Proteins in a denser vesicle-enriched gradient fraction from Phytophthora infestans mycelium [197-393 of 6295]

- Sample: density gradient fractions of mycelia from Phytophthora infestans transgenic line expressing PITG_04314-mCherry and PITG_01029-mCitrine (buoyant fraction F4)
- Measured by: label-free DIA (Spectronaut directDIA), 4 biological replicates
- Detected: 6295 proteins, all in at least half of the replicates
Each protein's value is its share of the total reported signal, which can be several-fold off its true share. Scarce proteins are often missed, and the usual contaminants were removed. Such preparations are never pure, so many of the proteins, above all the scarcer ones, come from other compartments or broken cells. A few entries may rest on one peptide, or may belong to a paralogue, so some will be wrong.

- PITG_03424, GTPase, putative: 920 ppm
- PITG_00183, dynamin-2: 910 ppm
- PITG_13396, conserved hypothetical protein: 910 ppm
- PITG_15697, 60S ribosomal protein L11, putative: 900 ppm
- PITG_00693, plasma membrane H+-ATPase, putative: 900 ppm
- PITG_00850, thioredoxin-dependent peroxide reductase, putative: 900 ppm
- PITG_10207, Mitochondrial Carrier (MC) Family: 890 ppm
- PITG_03098, carbamoyl-phosphate synthase: 890 ppm
- PITG_06815, NADH dehydrogenase flavoprotein 1, mitochondrial precursor: 890 ppm
- PITG_21393, eukaryotic translation initiation factor 3 subunit A, putative: 880 ppm
- PITG_06322, myosin-like protein: 880 ppm
- PITG_00804, T-complex protein 1 subunit delta: 880 ppm
- PITG_19096, phospho-2-dehydro-3-deoxyheptonate aldolase: 880 ppm
- PITG_03552, histone H4: 870 ppm
- PITG_13301, H - or Na -translocating F-type, V-type and A-type ATPase (F-ATPase) Superfamily: 860 ppm
- PITG_09451, conserved hypothetical protein: 850 ppm
- PITG_06131, conserved hypothetical protein: 850 ppm
- PITG_00702, conserved hypothetical protein: 850 ppm
- PITG_16366, conserved hypothetical protein: 850 ppm
- PITG_15492, peroxiredoxin-2: 850 ppm
- PITG_20288, conserved hypothetical protein: 850 ppm
- PITG_10324, atlastin-like protein: 840 ppm
- PITG_09432, nucleolar protein NOP5: 840 ppm
- PITG_00219, glucan 1,3-beta-glucosidase, putative: 830 ppm
- PITG_12108, conserved hypothetical protein: 830 ppm
- PITG_16757, 40S ribosomal protein S15a: 830 ppm
- PITG_01447, serine protease family S10, putative: 820 ppm
- PITG_06647, conserved hypothetical protein: 820 ppm
- PITG_01042, 60S ribosomal protein L22, putative: 820 ppm
- PITG_17406, enoyl-CoA hydratase, mitochondrial precursor: 810 ppm
- PITG_11704, lectin, putative: 800 ppm
- PITG_01580, conserved hypothetical protein: 800 ppm
- PITG_11060, conserved hypothetical protein: 790 ppm
- PITG_20386, eukaryotic translation initiation factor 5B: 780 ppm
- PITG_13683, NADH dehydrogenase flavoprotein 2, mitochondrial precursor: 770 ppm
- PITG_09431, 40S ribosomal protein S19-3: 770 ppm
- PITG_03067, adenylate kinase: 770 ppm
- PITG_00380, sphingosine-1-phosphate lyase, putative: 760 ppm
- PITG_00839, conserved hypothetical protein: 760 ppm
- PITG_11689, putative GPI-anchored serine-rich hypothetical protein: 750 ppm
- PITG_17133, 6,7-dimethyl-8-ribityllumazine synthase: 750 ppm
- PITG_03342, sorting and assembly machinery component 50: 750 ppm
- PITG_14362, vacuolar proton translocating ATPase A subunit, putative: 750 ppm
- PITG_02022, clathrin heavy chain: 750 ppm
- PITG_06852, ATP-binding Cassette (ABC) Superfamily: 740 ppm
- PITG_03916, ribosomal protein L28, putative: 740 ppm
- PITG_12682, cytochrome c: 730 ppm
- PITG_03392, Rab1 family GTPase (PiYpt1): 730 ppm
- PITG_22135, 60S ribosomal protein L10a-1: 730 ppm
- PITG_12517, CAAX prenyl protease 1: 730 ppm
- PITG_07843, protein disulfide-isomerase, putative: 720 ppm
- PITG_10922, fatty acid synthase subunit alpha, putative: 710 ppm
- PITG_00841, conserved hypothetical protein: 710 ppm
- PITG_05360, conserved hypothetical protein: 710 ppm
- PITG_18025, fatty acid synthase subunit alpha, putative: 700 ppm
- PITG_17257, carbohydrate esterase, putative: 700 ppm
- PITG_10827, nuclease, putative: 690 ppm
- PITG_12948, conserved hypothetical protein: 690 ppm
- PITG_17593, conserved hypothetical protein: 690 ppm
- PITG_11205, Rab2 family GTPase, putative: 690 ppm
- PITG_11116, NAD-specific glutamate dehydrogenase, putative: 690 ppm
- PITG_19008, nascent polypeptide-associated complex subunit alpha-like protein, putative: 680 ppm
- PITG_10813, endoplasmic reticulum metallopeptidase, putative: 680 ppm
- PITG_05264, 10 kDa chaperonin: 680 ppm
- PITG_00492, cytochrome c peroxidase, mitochondrial precursor: 680 ppm
- PITG_06108, dihydrolipoyllysine-residue acetyltransferase component of pyruvate dehydrogenase complex, putative: 680 ppm
- PITG_14173, endo-1,3(4)-beta-glucanase, putative: 670 ppm
- PITG_06015, glucokinase, putative: 670 ppm
- PITG_19023, NADH-cytochrome b5 reductase, putative: 660 ppm
- PITG_07860, NADH ubiquinone oxidoreductase subunit, putative: 660 ppm
- PITG_11047, T-complex protein 1 subunit eta: 660 ppm
- PITG_12882, electron transfer flavoprotein subunit alpha, mitochondrial precursor: 650 ppm
- PITG_12727, cysteine synthase: 640 ppm
- PITG_03020, cysteine protease family C01A, putative: 640 ppm
- PITG_02786, fructose-bisphosphate aldolase: 640 ppm
- PITG_06118, V-type proton ATPase subunit B, putative: 630 ppm
- PITG_06430, conserved hypothetical protein: 630 ppm
- PITG_13809, Rab18 family GTPase, putative: 630 ppm
- PITG_12684: 620 ppm
- PITG_10063, omega-3 fatty acid desaturase, endoplasmic reticulum, putative: 620 ppm
- PITG_13250, Mitochondrial Protein Translocase (MPT) Family: 620 ppm
- PITG_12427, conserved hypothetical protein: 620 ppm
- PITG_08565, conserved hypothetical protein: 610 ppm
- PITG_10263, 60S ribosomal protein L37a, putative: 610 ppm
- PITG_08425, endothelin-converting enzyme 1, metalloprotease family M13, putative: 610 ppm
- PITG_04824, conserved hypothetical protein: 610 ppm
- PITG_00266, 40S ribosomal protein S10: 600 ppm
- PITG_19281, ATP-binding cassette sub-family E member 1: 590 ppm
- PITG_11729, conserved hypothetical protein: 590 ppm
- PITG_03473, callose synthase, putative: 580 ppm
- PITG_17035, conserved hypothetical protein: 580 ppm
- transcript=PITG_04314-mCherry: 580 ppm
- PITG_00566, uroporphyrinogen decarboxylase, putative: 580 ppm
- transcript=PITG_01029-mCitrine: 580 ppm
- PITG_00089, GTP-binding protein SAR1: 580 ppm
- PITG_03881, histone H2A: 580 ppm
- PITG_10461, conserved hypothetical protein: 580 ppm
- PITG_16008, 40S ribosomal protein S27-like protein: 580 ppm
- PITG_10878, conserved hypothetical protein: 580 ppm
- PITG_15626, superoxide dismutase 2: 580 ppm
- PITG_06427, serine hydroxymethyltransferase, mitochondrial precursor: 580 ppm
- PITG_13676, conserved hypothetical protein: 580 ppm
- PITG_01862, glucose-6-phosphate isomerase: 570 ppm
- PITG_10142, conserved hypothetical protein: 570 ppm
- PITG_10951, succinate dehydrogenase iron-sulfur protein, mitochondrial precursor: 570 ppm
- PITG_07162, sideroflexin-1-like protein: 570 ppm
- PITG_19180, conserved hypothetical protein: 570 ppm
- PITG_05501, Non-selective Cation Channel-2 (NSCC2) Family: 570 ppm
- PITG_01043, 3-phosphoinositide-dependent protein kinase, putative: 560 ppm
- PITG_05367, translational activator GCN1, putative: 560 ppm
- PITG_06450, myosin-like protein: 560 ppm
- PITG_02347, conserved hypothetical protein: 550 ppm
- PITG_09304, conserved hypothetical protein: 550 ppm
- PITG_09402, phosphoglycerate kinase: 550 ppm
- PITG_12504, Mitochondrial Carrier (MC) Family: 550 ppm
- PITG_22406, conserved hypothetical protein: 550 ppm
- PITG_00453, lipoamide acyltransferase component of branched-chain alpha-keto acid dehydrogenase complex, putative: 550 ppm
- PITG_11110, eukaryotic translation initiation factor 2 subunit 3: 550 ppm
- PITG_13007, conserved hypothetical protein: 540 ppm
- PITG_16058, conserved hypothetical protein: 540 ppm
- PITG_08346, carbohydrate-binding protein, putative: 530 ppm
- PITG_18706, acetyl-CoA carboxylase, putative: 530 ppm
- PITG_01913, dihydroorotate dehydrogenase, mitochondrial precursor: 530 ppm
- PITG_06263, H/ACA ribonucleoprotein complex subunit 4: 520 ppm
- PITG_02049, citrate synthase, mitochondrial precursor: 520 ppm
- PITG_11225, P-type ATPase (P-ATPase) Superfamily: 520 ppm
- PITG_08702, conserved hypothetical protein: 520 ppm
- PITG_16670, conserved hypothetical protein: 510 ppm
- PITG_06021, glucokinase, putative: 510 ppm
- PITG_17007, cellulose synthase catalytic subunit: 510 ppm
- PITG_17045, mannitol dehydrogenase, putative: 510 ppm
- PITG_21187, myoferlin-like protein: 510 ppm
- PITG_01072, 5-methlytetrahydropteroyltriglutamate- homocysteine methyltransferease: 510 ppm
- PITG_11767, phosphoacetylglucosamine mutase, putative: 510 ppm
- PITG_06482, eukaryotic translation initiation factor 3 subunit, putative: 500 ppm
- PITG_21602, pro-apoptotic serine protease nma111-like protein: 500 ppm
- PITG_08591, actin-depolymerizing factor, putative: 500 ppm
- PITG_10711, PpiC-type peptidyl-prolyl cis-trans isomerase, putative: 500 ppm
- PITG_00631, conserved hypothetical protein: 500 ppm
- PITG_00179, 40S ribosomal protein S12, putative: 490 ppm
- PITG_13681, 40S ribosomal protein S26, putative: 490 ppm
- PITG_00156, beta-tubulin: 490 ppm
- PITG_04658, methylcrotonoyl-CoA carboxylase subunit alpha, putative: 490 ppm
- PITG_00482, conserved hypothetical protein: 480 ppm
- PITG_08306, myosin-like protein: 480 ppm
- PITG_03703, conserved hypothetical protein: 480 ppm
- PITG_02362, P-type ATPase (P-ATPase) Superfamily: 480 ppm
- PITG_13116, triosephosphate isomerase: 480 ppm
- PITG_13387, conserved hypothetical protein: 480 ppm
- PITG_20193, Rab5 family GTPase, putative: 470 ppm
- PITG_15761, conserved hypothetical protein: 470 ppm
- PITG_11152, conserved hypothetical protein: 470 ppm
- PITG_17033, Annexin (Annexin) Family: 470 ppm
- PITG_01702, conserved hypothetical protein: 470 ppm
- PITG_12161, delta-1-pyrroline-5-carboxylate synthetase: 460 ppm
- PITG_03033, conserved hypothetical protein: 460 ppm
- PITG_03388, lectin, putative: 460 ppm
- PITG_03376, endomembrane protein 70-like protein, putative: 460 ppm
- PITG_00632, dolichyl-diphosphooligosaccharide-protein glycosyltransferase subunit STT3A, putative: 460 ppm
- PITG_00170, vacuolar-sorting receptor, putative: 460 ppm
- PITG_19129, ATP-dependent RNA helicase eIF4A, putative: 450 ppm
- PITG_17747, H - or Na -translocating F-type, V-type and A-type ATPase (F-ATPase) Superfamily: 450 ppm
- PITG_01349, Type II (General) Secretory Pathway (IISP) Family: 450 ppm
- PITG_15850, glycine dehydrogenase, mitochondrial precursor: 450 ppm
- PITG_12343, conserved hypothetical protein: 450 ppm
- PITG_12833, conserved hypothetical protein: 450 ppm
- PITG_14641, glutathione peroxidase, putative: 450 ppm
- PITG_06889, peptidase, putative: 440 ppm
- PITG_17123, T-complex protein 1 subunit gamma: 440 ppm
- PITG_05551, ribose-phosphate pyrophosphokinase, putative: 440 ppm
- PITG_16047, triosephosphate isomerase/glyceraldehyde-3-phosphate dehydrogenase, putative: 440 ppm
- PITG_19871, cell division control protein 48: 440 ppm
- PITG_09540, 60S ribosomal protein L19-1: 440 ppm
- PITG_01599, coronin-like protein, putative: 440 ppm
- PITG_01255, eukaryotic translation initiation factor 5, putative: 440 ppm
- PITG_08703, conserved hypothetical protein: 430 ppm
- PITG_09472, conserved hypothetical protein: 430 ppm
- PITG_07972, conserved hypothetical protein: 430 ppm
- PITG_15661, GMP reductase 2: 420 ppm
- PITG_10916, eukaryotic translation initiation factor 3, putative: 420 ppm
- PITG_06566, long-chain-fatty-acid-CoA ligase, putative: 420 ppm
- PITG_09937, dolichol-phosphate mannosyltransferase: 420 ppm
- PITG_11965, conserved hypothetical protein: 420 ppm
- PITG_06237, 60S ribosomal protein L8, putative: 420 ppm
- PITG_08579, isoleucyl-tRNA synthetase: 420 ppm
- PITG_08881, succinyl-CoA ligase beta-chain, mitochondrial precursor: 420 ppm
- PITG_03639, cellulose binding elicitor lectin (CBEL), putative: 420 ppm
- PITG_19063, hypothetical protein: 410 ppm
- PITG_19017, 14-3-3 protein epsilon: 410 ppm
- PITG_02948, conserved hypothetical protein: 410 ppm
- PITG_03936, ras protein let-60: 410 ppm
- PITG_00437, conserved hypothetical protein: 410 ppm
- PITG_05636, transaldolase: 410 ppm
- PITG_11450, conserved hypothetical protein: 410 ppm
- PITG_11071, conserved hypothetical protein: 400 ppm
- PITG_11929, dihydrolipoyllysine-residue acetyltransferase component of pyruvate dehydrogenase complex, putative: 400 ppm
- PITG_12483, eukaryotic translation initiation factor 3, putative: 400 ppm